DNAJC17 (DnaJ heat shock protein family (Hsp40) member C17) in Chlorocebus sabaeus

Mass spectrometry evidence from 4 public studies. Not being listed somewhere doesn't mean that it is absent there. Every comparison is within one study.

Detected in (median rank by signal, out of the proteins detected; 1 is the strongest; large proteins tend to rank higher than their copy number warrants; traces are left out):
• Vero E6 cells; rank 2200 of 5100 (2 studies, 1900 to 2600)
• Vero E6 cells (Chlorocebus sabaeus with Severe acute respiratory syndrome coronavirus 2); rank 2700 of 4400 (3 studies, 1400 to 2900)
• COS-7 cells; rank 3800 of 7900 (1 study)